# CG4729 – CG4729, isoform A in Drosophila melanogaster [Q9VV51]

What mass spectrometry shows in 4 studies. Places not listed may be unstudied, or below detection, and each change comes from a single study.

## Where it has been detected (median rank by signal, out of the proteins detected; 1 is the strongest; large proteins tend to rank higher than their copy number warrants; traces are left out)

whole body | no. 930 of 3100 (1 study)
male accessory gland | no. 1100 of 1600 (1 study)
S2R+ cells | no. 2000 of 4200 (1 study)

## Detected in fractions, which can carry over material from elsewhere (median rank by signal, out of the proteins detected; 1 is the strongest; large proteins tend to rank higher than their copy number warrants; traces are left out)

S2 cells, lipid droplets | no. 330 of 4100 (1 study)